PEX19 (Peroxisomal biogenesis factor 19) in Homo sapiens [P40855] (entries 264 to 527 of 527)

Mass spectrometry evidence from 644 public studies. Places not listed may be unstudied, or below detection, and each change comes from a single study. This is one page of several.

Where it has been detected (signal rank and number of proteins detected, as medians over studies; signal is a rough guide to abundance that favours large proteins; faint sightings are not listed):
- cervical squamous cell carcinoma cells [no. 3100 of 6300 (1 study)]
- germinal vesicle oocytes [no. 3000 of 6000 (1 study)]
- stem cell-derived cerebral organoids [no. 2900 of 5600 (1 study)]
- K562 cells [no. 3100 of 6100 (16 studies, middle half 2000 to 3400)]
- embryoid bodies [no. 3300 of 7200 (1 study)]
- NCI-H660 cells [no. 3800 of 9500 (1 study)]
- dermal fibroblasts [no. 3000 of 5800 (5 studies, 1900 to 4400)]
- HCT116 cells [no. 3300 of 6700 (13 studies, middle half 3000 to 3500)]
- H1299 cells [no. 3400 of 7500 (2 studies, 1900 to 5000)]
- HGEK-16 gingival keratinocytes (Homo sapiens with Aggregatibacter aphrophilus with Aggregatibacter actinomycetemcomitans) [no. 2300 of 3300 (1 study)]
- Huh7 cells (Homo sapiens with Severe acute respiratory syndrome coronavirus 2) [no. 3100 of 5900 (2 studies, 1600 to 4500)]
- OMM2.5 cells [no. 2300 of 3400 (1 study)]
- interventricular septum [no. 3000 of 5400 (1 study)]
- iPSC-derived cardiomyocyte differentiation culture [no. 2600 of 4400 (1 study)]
- SW620 cells [no. 3000 of 5700 (2 studies, 2300 to 3800)]
- LS174T cells [no. 2400 of 3500 (1 study)]
- HL-60 cells [no. 3000 of 5600 (2 studies, 2600 to 3400)]
- MEL202 R625G-DEG cells [no. 3600 of 7900 (1 study)]
- jejunal enteroids [no. 3300 of 6700 (1 study)]
- bone marrow plasma cells [no. 2500 of 3900 (1 study)]
- HFF-1 cells [no. 3400 of 7200 (2 studies)]
- pancreatic stellate cells [no. 2600 of 4200 (1 study)]
- prostate cancer cells [no. 3400 of 7100 (3 studies, 1100 to 4000)]
- Calu-3 cells (Homo sapiens with Severe acute respiratory syndrome coronavirus 2) [no. 3500 of 7500 (2 studies, 3500 to 3600)]
- OVCAR-3 cells [no. 3800 of 8700 (2 studies, 2900 to 4700)]
- GP2d cells [no. 3200 of 6200 (1 study)]
- aortic endothelial cells [no. 3200 of 6100 (2 studies, 2300 to 4100)]
- 451Lu cells [no. 2600 of 4000 (1 study)]
- colon [no. 3100 of 5800 (2 studies, 2800 to 3400)]
- MelJuSo cells [no. 2900 of 5000 (2 studies, 2100 to 3700)]
- A549 cells [no. 3400 of 6900 (15 studies, middle half 2400 to 4000)]
- colon organoids [no. 3600 of 7500 (1 study)]
- JHOC-5 cells [no. 3400 of 6900 (2 studies, 2700 to 4100)]
- N/TERT keratinocytes [no. 2900 of 4700 (1 study)]
- DU145 cells [no. 3300 of 6200 (2 studies, 2800 to 3800)]
- OV81.2 cells [no. 3500 of 7200 (1 study)]
- lentoid bodies [no. 3900 of 8700 (1 study)]
- LUHMES cells [no. 2900 of 4700 (2 studies, 2500 to 3200)]
- enteroids [no. 3300 of 6300 (1 study)]
- temporal cortex [no. 3100 of 5300 (1 study)]
- pelvis bone marrow [no. 3100 of 5500 (1 study)]
- AML cells [no. 3100 of 5400 (2 studies, 3000 to 3100)]
- CCRF-CEM cells [no. 2500 of 3600 (1 study)]
- microglia [no. 3600 of 7200 (1 study)]
- foreskin fibroblasts [no. 3600 of 7200 (1 study)]
- OCI-AML3 cells [no. 2800 of 4300 (1 study)]
- EGI-1 cells [no. 3300 of 5800 (1 study)]
- ovarian tumor [no. 3700 of 7700 (2 studies, 3600 to 3900)]
- peripheral blood mononuclear cells [no. 3500 of 6500 (2 studies, 2700 to 4200)]
- ES-2 cells [no. 3000 of 4800 (1 study)]
- keratinocytes [no. 2800 of 4200 (1 study)]
- BT40 cells [no. 2900 of 4600 (1 study)]
- cardiac endothelial cells [no. 4000 of 8400 (1 study)]
- TT cells [no. 3900 of 8100 (1 study)]
- tumor pericytes [no. 3200 of 5600 (1 study)]
- thyroid gland [no. 2700 of 4000 (1 study)]
- 2-cell embryo [no. 3400 of 6100 (1 study)]
- MV4-11 cells [no. 2900 of 4300 (3 studies, 1600 to 3300)]
- proximal tubular epithelial cells [no. 3500 of 6400 (1 study)]
- glioblastoma cells [no. 3700 of 7200 (3 studies, 2500 to 4100)]
- SUM159PT cells [no. 3500 of 6400 (3 studies, 1400 to 3600)]
- jejunal mucosa [no. 3600 of 6400 (1 study)]
- high-grade glioma [no. 3000 of 4600 (1 study)]
- Merkel cell carcinoma xenograft tumor (Homo sapiens with Mus musculus) [no. 4600 of 11000 (1 study)]
- HEK293 Flp-In cells [no. 4100 of 8400 (1 study)]
- skin [no. 3100 of 4800 (1 study)]
- HT-29 cells [no. 4300 of 9100 (3 studies, 2700 to 4700)]
- IGROV1 cells [no. 3200 of 5200 (1 study)]
- liver endothelial cells [no. 4100 of 8400 (1 study)]
- A1847 cells [no. 3000 of 4400 (1 study)]
- HPNE cells [no. 3200 of 4900 (1 study)]
- kidney cortex [no. 3500 of 6200 (1 study)]
- low-grade serous ovarian carcinoma cell lines [no. 3300 of 5500 (1 study)]
- brain endothelial cells [no. 4200 of 8500 (1 study)]
- pancreatic cancer cells [no. 3800 of 7000 (2 studies, 2200 to 5400)]
- colon goblet cells [no. 3800 of 6800 (1 study)]
- lung endothelial cells [no. 4200 of 8500 (1 study)]
- OV231 cells [no. 3900 of 7200 (1 study)]
- skin organoid epidermis [no. 3800 of 7100 (1 study)]
- NIH:OVCAR-3 cells [no. 3200 of 4900 (1 study)]
- HFFF-TERT fibroblasts (Homo sapiens with Human betaherpesvirus 5) [no. 3900 of 7000 (2 studies, 3800 to 3900)]
- colon mucosa [no. 3300 of 4900 (1 study)]
- CD34+ hematopoietic stem/progenitor cells [no. 3900 of 7000 (1 study)]
- 293T cells [no. 4000 of 7600 (1 study)]
- GAMG cells [no. 3800 of 6600 (1 study)]
- kidney endothelial cells [no. 4300 of 8500 (1 study)]
- medulloblastoma [no. 4100 of 7700 (2 studies, 3100 to 5200)]
- brain [no. 3600 of 5700 (2 studies, 3300 to 3900)]
- D283 Med cells [no. 4600 of 9600 (1 study)]
- UM-UC-3 cells [no. 3400 of 5200 (1 study)]
- SK-N-BE(2)-C cells [no. 3300 of 4700 (1 study)]
- cholangiocytes [no. 4100 of 7500 (1 study)]
- OCI-Ly1 cells [no. 4300 of 7900 (1 study)]
- blood outgrowth endothelial cells [no. 4400 of 8300 (1 study)]
- KYSE-270 cells [no. 4400 of 8300 (1 study)]
- CD4+ T cells [no. 4300 of 7700 (2 studies, 3800 to 4700)]
- Capan-2 cells [no. 3400 of 4900 (1 study)]
- COR-L24 cells [no. 4500 of 8500 (1 study)]
- 293T cells (Homo sapiens with Severe acute respiratory syndrome coronavirus 2) [no. 4200 of 7600 (1 study)]
- SK-MEL-2 cells [no. 4000 of 6600 (1 study)]
- transplanted colon organoids [no. 4000 of 6700 (1 study)]
- umbilical vein endothelial cells [no. 3900 of 6200 (2 studies)]
- OVCAR-8 cells [no. 3900 of 6000 (1 study)]
- A549 cells (Homo sapiens with Human adenovirus C serotype 5) [no. 3700 of 5600 (1 study)]
- osteoblasts [no. 4200 of 7100 (1 study)]
- bone marrow mesenchymal stem cells [no. 4200 of 7100 (1 study)]
- Huh1 cells [no. 3800 of 5900 (2 studies, 2400 to 5300)]
- VCaP cells [no. 4000 of 6300 (2 studies, 3300 to 4600)]
- giant cell tumor of bone cells [no. 4200 of 7000 (1 study)]
- HEL cells [no. 3700 of 5500 (1 study)]
- induced hepatocytes [no. 3900 of 5900 (1 study)]
- jejunal enterocytes [no. 4000 of 6200 (1 study)]
- hESC-derived organoids [no. 4300 of 7200 (1 study)]
- liver spheroids [no. 3900 of 5900 (1 study)]
- blastocyst [no. 3900 of 5800 (1 study)]
- HFFF-TERT fibroblasts (Homo sapiens with human cytomegalovirus) [no. 3900 of 5800 (1 study)]
- pancreas [no. 4100 of 6400 (2 studies, 3800 to 4400)]
- osteosarcoma cells [no. 4300 of 7100 (1 study)]
- luminal progenitor cells [no. 3900 of 5800 (1 study)]
- brain microvascular endothelial cells [no. 4200 of 6500 (2 studies, 3600 to 4700)]
- A673 cells [no. 4100 of 6300 (1 study)]
- PEO1 cells [no. 4100 of 6300 (1 study)]
- Huh7 cells [no. 4600 of 7600 (7 studies, 2000 to 6400)]
- pericytes (Homo sapiens with Severe acute respiratory syndrome coronavirus 2) [no. 4200 of 6500 (1 study)]
- fibroblasts (Homo sapiens with Human betaherpesvirus 5) [no. 4300 of 6900 (1 study)]
- peripheral blood leukemia cells [no. 4000 of 5800 (1 study)]
- exocrine pancreas [no. 4400 of 6700 (1 study)]
- pericytes [no. 4300 of 6500 (1 study)]
- SEM cells [no. 4800 of 8100 (1 study)]
- cardiac organoids [no. 4400 of 6600 (1 study)]
- T-REx-293 cells [no. 5200 of 8900 (1 study)]
- pericytes (Homo sapiens with Human immunodeficiency virus 1 with Severe acute respiratory syndrome coronavirus 2) [no. 4400 of 6500 (1 study)]
- MEG-01 cells [no. 4700 of 7300 (2 studies, 4200 to 5200)]
- SU.86.86 cells [no. 4900 of 7900 (1 study)]
- SW1463 cells [no. 5200 of 8600 (1 study)]
- valve interstitial cells [no. 4900 of 7600 (1 study)]
- medulloblastoma tumor [no. 5200 of 8300 (1 study)]
- SaOS-2 cells [no. 4800 of 7000 (1 study)]
- iPSC-derived macrophages [no. 5500 of 9100 (1 study)]
- HT-1080 cells [no. 5400 of 8500 (2 studies, 5200 to 5600)]
- PSN1 cells [no. 5500 of 8900 (1 study)]
- HMC3 cells [no. 5500 of 8100 (2 studies, 5300 to 5600)]

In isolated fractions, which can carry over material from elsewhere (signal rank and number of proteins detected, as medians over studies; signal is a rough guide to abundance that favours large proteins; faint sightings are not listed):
- retina, lysis buffer extract [no. 1000 of 4400 (1 study)]
- NB-EBC1 cells, plasma membrane [no. 1400 of 5000 (1 study)]
- K562 cells, NP-40-soluble fraction [no. 1400 of 5400 (1 study)]
- Huh7 cells, cytoplasm [no. 1500 of 5700 (1 study)]

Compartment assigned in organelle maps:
- cytosol [HEK293 cells, SGBS adipocytes, iPSC-CMs, A549 cells]

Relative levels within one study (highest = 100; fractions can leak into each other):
- HCC38 cells 100, T47D cells 88, HCC1419 cells 79, BT-20 cells 66, down to MCF7 cells 40
- G-361 cells 100, SK-MEL-1 cells 73, A375 cells 71, SH-4 cells 68, down to RPMI-7951 cells 32
- MN-60 cells 100, TANOUE cells 80, Jurkat cells 75, PEER cells 75, down to MOLT-13 cells 46
- TT cells 100, COR-L24 cells 79, KYSE-270 cells 68, SU.86.86 cells 43
- HEK293T cells 100, SK-N-AS cells 93, Jurkat cells 74, CAL-33 cells 40
- adipocytes 100, white adipose tissue 82, stromal vascular fraction 16
- SNU-387 cells 100, PH5CH hepatocytes 76, Hep3B cells 57, SNU-182 cells 38, down to PLC/PRF/5 cells 5
- MIA PaCa-2 cells 100, PANC-1 cells 90, AsPC-1 cells 79, Panc 10.05 cells 60, down to SW1990 cells 41
- SNU-387 cells 100, PH5CH-LTm cells 79, PH5CH cells 76, PH5CM-LTb1 cells 73, down to PLC/PRF/5 cells 5
- NCI-H23 cells culture medium 100, NCI-H1975 cells culture medium 47, NCI-H1437 cells culture medium 37
- KURAMOCHI cells 100, JHOC-5 cells 57, OVSAHO cells 51, A2780 cells 44, down to CaOV3 cells 16

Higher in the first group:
- human A549 lung adenocarcinoma cells pre-treated with interferon alpha; RTCB knockout vs non-targeting control, both pre-treated with interferon alpha: quantified only in RTCB KO (n=4)
- human A549 lung carcinoma cells; cisplatin vs dimethylformamide vehicle: 1.6× (n=5)
- primary B cells isolated from human peripheral blood and cultured; EBV infection (4 days) vs uninfected: 1.5× (n=3)
- primary B cells isolated from human peripheral blood and cultured; EBV infection (7 days) vs uninfected: 1.5× (n=3)
- primary B cells isolated from human peripheral blood and cultured; EBV infection (14 days) vs uninfected: 1.5× (n=3)
- engineered cardiac microtissues from human embryonic stem cell-derived cardiomyocytes and fibroblasts; hESC-macrophage engraftment vs no macrophages, day 3: 1.9× (n=7)
- normal human dermal fibroblasts cultured in vitro; conversion into adipocyte-like cells vs non-converted fibroblasts: 1.7× (n=6)
- FACS-sorted erythroid cells from in vitro differentiation of human CD34+ hematopoietic stem and progenitor cells; orthochromatic stage vs polychromatophilic stage: 2.5× (n=4)
- urea-soluble insoluble fraction of human HEK293 cells transfected with huntingtin exon 1 constructs; Httex1 72Q-GFP vs GFP alone: 170× (n=3)
- mitochondria isolated from human HEK293 cells; MG132 vs untreated, in wild type: 2× (n=3)
- human HT-1080 cells; PSTK knockout vs wild type, both treated with BSO: 1.7× (n=5)
- proliferative early-passage human IMR90 lung fibroblasts; Inflachromene (5 days) vs untreated: 2.2× (n=3)
- H9 human embryonic stem cells differentiating into induced neurons by NGN2 induction; day 1 vs day 0 of neuronal differentiation: 1.9× (n=2)
- H9 human embryonic stem cells differentiating into induced neurons by NGN2 induction; day 2 vs day 0 of neuronal differentiation: 1.5× (n=2)
- H9 human embryonic stem cells differentiating into induced neurons by NGN2 induction; day 4 vs day 0 of neuronal differentiation: 1.5× (n=2)
- H9 human embryonic stem cells differentiating into induced neurons by NGN2 induction; day 6 vs day 0 of neuronal differentiation: 2.6× (n=2); this study has 3 more such comparisons
- human induced pluripotent stem cells 201B7 vs human dermal fibroblasts HDF1388 in culture; iPSC 201B7 vs parental dermal fibroblasts: 1.7× (n=3)
- fresh-frozen tumour tissue from patients with liver or bile duct cancers; hepatocellular carcinoma vs intrahepatic cholangiocarcinoma on normal liver: 4.3× (n=6)
- monocyte-derived myeloid cells from healthy human blood donors vs monocytes from healthy human blood donors; M2 macrophages vs monocytes: 2.6× (n=3)
- human MCF7 breast cancer cells; STARD7 shRNA knockdown vs control shRNA: 2.1× (n=3)
- human ReNcell neural stem cells differentiated into neurons; day 8 vs day 0 of neuronal induction, 2D culture: 1.9× (n=2)
- human ReNcell neural stem cells differentiated into neurons; day 18 vs day 0 of neuronal induction, 2D culture: 1.4× (n=2)
- in vitro differentiated human SGBS adipocytes; rosiglitazone vs DMSO (8 days): 1.6× (n=3)
- human SH-SY5Y neuroblastoma cells; differentiated vs undifferentiated, wild type: 1.7× (n=3)
- human SUM159 breast cancer cells; MZ1-resistant vs parental: 3.3× (n=4)
- extracellular vesicles from human U266 multiple myeloma cells vs extracellular vesicles from human MM.1s multiple myeloma cells; U266 EVs vs MM.1s EVs: 7.1× (n=3)
- tissue-engineered human veins; reconditioning with whole blood vs decellularized: 1.4× (n=15)

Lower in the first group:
- human BxPC-3 pancreatic ductal adenocarcinoma cells; RS-35d (20 µM, 24 h) vs DMSO vehicle: 6.6× (n=3)
- human neocortex-derived neuroepithelial stem cell cultures; 90 days of differentiation vs undifferentiated stem cells: 2.1× (n=3)
- human HCT-116 colon cancer cells; CB039 (24 h) vs DMSO: 2× (n=4)
- human HCT-116 colon cancer cells; CB093 (24 h) vs DMSO: 1.7× (n=4)
- human HCT116 cells; indisulam (24 h) vs DMSO: 1.9× (n=6)
- human HEK293 wild-type cells; hypoxia (1% O2, 1 week) vs normoxia (21% O2): 1.6× (n=3)
- human HEK293T cells; MG132 vs DMSO in cysteine-free medium: 1.7× (n=4)
- human induced pluripotent stem cells undergoing hepatogenic differentiation; day 20 of HC3X differentiation vs day 0 undifferentiated: 1.6× (n=4)
- human HMC3 microglial cells; narciclasine (24 h) vs DMSO: 1.9× (n=3)
- human HMC3 microglial cells; Torin2 (24 h) vs DMSO: 1.8× (n=3)
- human hiPSC-derived Ngn2-induced neurons vs human hiPSCs; Ngn2-induced neurons (18 days) vs hiPSCs: 1.9× (n=2)
- day-12 induced neurons derived from human H9 embryonic stem cells; FAM134A/B/C triple knockout vs wild type: 1.3× (n=3)
- day-12 induced neurons derived from human H9 embryonic stem cells; FAM134A/B/C, TEX264 and CCPG1 quintuple knockout vs wild type: 1.3× (n=3)
- day-12 induced neurons derived from human H9 embryonic stem cells; ATG12 knockout vs wild type: 1.4× (n=3)
- human Ff-I01 iPSCs differentiated into hepatocyte-like cells in 2D culture; day 4 of differentiation vs day 0 iPSCs: 1.4× (n=2)
- human Ff-I01 iPSCs differentiated into hepatocyte-like cells in 2D culture; day 7 of differentiation vs day 0 iPSCs: 1.6× (n=3)
- human Ff-I01 iPSCs differentiated into hepatocyte-like cells in 2D culture; day 9 of differentiation vs day 0 iPSCs: 1.4× (n=3)
- human Ff-I01 iPSCs differentiated into hepatocyte-like cells in 2D culture; day 11 of differentiation vs day 0 iPSCs: 1.4× (n=3)
- human MCF7 breast cancer cells; long-term estrogen-deprived (LTED) vs parental, both serum-starved and unstimulated: 1.6× (n=3)
- human MCF7 breast cancer cells; long-term estrogen-deprived (LTED) cells in their own estrogen-free medium vs parental cells in normal medium: 1.5× (n=3)
- human PaTu-8902 pancreatic cancer cells; 5 uM brequinar (7 days) vs DMSO: 1.8× (n=3)
- human SU-DHL-6 diffuse large B cell lymphoma cells; DOT1L inhibitor plus EZH2 inhibitor vs DMSO: 1.8× (n=4)
- undifferentiated human THP-1 monocytic cells; 20 nm ammonium gold nanoparticles (15 µg/mL, 24 h) vs untreated: 1.7× (n=3)
- human THP-1 cells; Semliki Forest virus infection vs mock: 2.7× (n=4)
- culture supernatant of human THP-1 cells; TNF plus cycloheximide (24 h) vs before treatment: quantified only in 0 h (n=4)

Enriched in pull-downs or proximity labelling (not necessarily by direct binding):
- streptavidin pull-downs of biotinylated proteins from human cells expressing TurboID constructs; TurboID-KCNK3 pull-down vs YFP or empty-vector control: quantified only in TurboID-KCNK3 (n=4)
- Sec61b pull-downs from human HEK293 cells; wild-type Sec61b pull-down vs control pull-down: 20× (n=2)
- Sec61b pull-downs from human HEK293 cells; wild-type Sec61b pull-down with ER stress-inducing drug vs control pull-down: 21× (n=2)
- anti-HA pull-downs from human HEK293 cells; P44L HA-N-MYC pull-down vs control pull-down: 2.2× (n=2)
- streptavidin pull-downs of biotinylated proteins from human HEK293 cells; TurboID-CFTR WT pull-down vs non-transfected cells: quantified only in TurboID-CFTR WT (n=4)
- acyl-biotin exchange streptavidin pull-downs from human HEK293 cells; hydroxylamine-treated (S-palmitoylated protein enrichment) vs no hydroxylamine control: quantified only in hydroxylamine (n=4)
- GFP-Trap pull-downs from human HEK293T cells transiently expressing split-Venus constructs; ARL6IP1 homodimer (V1-ARL6IP1/V2-ARL6IP1) pull-down vs Venus control: 3.6× (n=3)
- human HEK293T cells expressing EMC3-mScarlet epitope-tag constructs; ER-tag anti-HA IP vs control-tag IP: quantified only in ER IP (n=3)
- farnesyl-azide pull-downs from human NCI-H1975 lung cancer cells; farnesyl-azide labeled pull-down vs unlabeled control: 4.1× (n=3)
- farnesyl-azide pull-downs from human NCI-H2009 lung cancer cells; farnesyl-azide labeled pull-down vs unlabeled control: 3.3× (n=3)
- BioID proximity-labelled proteins from human T-REx HEK293 cells; NS2A BioID vs negative control: 20× (n=3)
- APEX2 proximity-labelling streptavidin pull-downs from human U2OS Flp-In T-REx cells expressing mitochondria-anchored FRB-FIS1; APEX2-ULK1-K46I vs APEX2 alone, both tethered to mitochondria: 4.8× (n=3)

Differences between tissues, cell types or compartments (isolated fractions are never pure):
- Homo sapiens; primary adipocytes vs stromal vascular fraction: 5.4× higher (n=7)
- Homo sapiens CD4+ T cells; nucleus vs cytosol, resting cells: 3.3× lower (n=3)
- Homo sapiens CD4+ T cells; membrane/organelle fraction vs cytosol, resting cells: 1.5× lower (n=3)
- Homo sapiens; immortalized HCMEC/D3 cells vs primary HBMVEC: 1.6× higher (n=3)
- human HEK293T cells expressing cleavable epitope-tagged REEP5; microsomes vs cell lysate: 1.3× higher (n=3)
- Homo sapiens; HepG2 cells vs PH5CH hepatocytes: 11× lower (n=3)
- Homo sapiens; KURAMOCHI vs OVSAHO cells: 1.8× higher (n=6)
- Homo sapiens; KURAMOCHI vs NIHOVCAR3 cells: 2.4× higher (n=6)
- Homo sapiens; KURAMOCHI vs CAOV3 cells: 6.3× higher (n=6)
- human neural stem cells; nucleus vs whole cell input: 1.5× lower (n=4)
- human neural stem cells; nucleus vs cytosol: 1.5× lower (n=4)
- Homo sapiens; hSYN1::dTomato+ neurons vs SOX2::EGFP+ progenitors at day 40: 1.4× lower (n=3)
- Homo sapiens; hSYN1::dTomato+ neurons vs SOX2::EGFP+ progenitors at day 60: 1.5× lower (n=3)
- Homo sapiens; hSYN1::dTomato+ neurons vs SOX2::EGFP+ progenitors at day 90: 1.6× lower (n=3)
- Homo sapiens; hSYN1::dTomato+ neurons vs SOX2::EGFP+ progenitors at day 120: 1.6× lower (n=3)
- Homo sapiens; subacromial bursa vs supraspinatus tendon: 1.8× higher (n=7)
- Homo sapiens; visceral vs subcutaneous adipose tissue: 1.6× lower (n=32)
- Homo sapiens; whole adipose tissue vs stromal vascular fraction: 4.5× higher (n=7)

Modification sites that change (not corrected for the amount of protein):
- K52 acetylation (P40855): human HAP1 cells; MS-275 (3 µM, 24 h) vs untreated: 1.3× lower (n=3)
- S147 phosphorylation (P40855): human 5637 bladder cancer cells; hypoxia and glucose deprivation vs normoxia and glucose-replete: quantified only in 5637 normoxia (n=3)
- S147 phosphorylation (P40855): human 59M ovarian cancer cells; CT45 siRNA vs control siRNA, untreated: 1.9× lower (n=4)
- S147 phosphorylation (P40855): washed blood platelets from healthy adult volunteers; CRP-XL (10 µg/ml, 5 min) vs resting: 3.5× higher (n=5)
- S147 phosphorylation (P40855): FACS-sorted erythroid cells from in vitro differentiation of human CD34+ hematopoietic stem and progenitor cells; orthochromatic stage vs polychromatophilic stage: 3.2× lower (n=4)
- S147 phosphorylation (P40855): human HaCaT cells; 10% serum (10 min) vs untreated: 1.7× higher (n=4)
- S147 phosphorylation (P40855): human MIA PaCa-2 pancreatic cancer cells; MRTX1257 (24 h) vs DMSO: 1.5× lower (n=4)
- S147 phosphorylation (P40855): human OVCAR5 ovarian cancer cells; cisplatin for 24 h vs untreated, V5-CT45 cells: 1.9× lower (n=4)
- S147 phosphorylation (P40855): human PANC-1 pancreatic carcinoma cells; vvDD-IL2 vaccinia virus infection vs mock: 1.4× lower (n=4)
- S147 phosphorylation (P40855): human SW-480 colorectal adenocarcinoma cells; LB-100 (4 µM, 12 h) vs untreated: 1.9× higher (n=4)
- S147 and/or S149 phosphorylation (P40855): differentiated human SGBS adipocytes at day 12; 2 µM rosiglitazone vs solvent control: 2.1× higher (n=4)
- S35 phosphorylation (P40855): human 59M ovarian cancer cells; CT45 siRNA vs control siRNA, carboplatin: 1.9× lower (n=4)
- S35 phosphorylation (P40855): human BL-2 Burkitt lymphoma cells; 30 min anti-IgM stimulation vs unstimulated, both with DMSO solvent: 1.7× higher (n=2)
- S35 phosphorylation (P40855): human BT-474 cells; 10% serum (10 min) vs untreated: 1.8× higher (n=4)
- S35 phosphorylation (P40855): human cardiac myocytes (HCM) in culture; 10% serum (10 min) vs untreated: 5.1× higher (n=4)
- S35 phosphorylation (P40855): human DLD-1 cells; 10% serum (10 min) vs untreated: 2.2× higher (n=4)
- S35 phosphorylation (P40855): human ML-1 cells; 10% serum (10 min) vs untreated: 2.1× higher (n=4)
- S35 phosphorylation (P40855): human skin-derived mast cells cultured from skin; SCF (30 min) vs untreated: quantified only in SCF 30 min (n=3)
- S35 phosphorylation (P40855): human skin-derived mast cells cultured from foreskin tissue; SCF (30 min) vs untreated: quantified only in SCF 30 min (n=3)
- S35 phosphorylation (P40855): human SW-480 colorectal adenocarcinoma cells; LB-100 (4 µM, 12 h) vs untreated: quantified only in LB-100 (n=4)
- S54 phosphorylation (P40855): human BE(2)-C MYCN-amplified neuroblastoma cells; vincristine vs untreated: 5× higher (n=3)
- S66 phosphorylation (P40855): human NCI-H358 lung cancer cells; MRTX1257 (24 h) vs DMSO: 1.7× higher (n=4)
- S66 phosphorylation (P40855): human HaCaT cells; 10% serum (10 min) vs untreated: 1.6× higher (n=4)
- S66 phosphorylation (P40855): human PANC-1 pancreatic carcinoma cells; vvDD-IL2 vaccinia virus infection vs mock: 1.3× higher (n=4)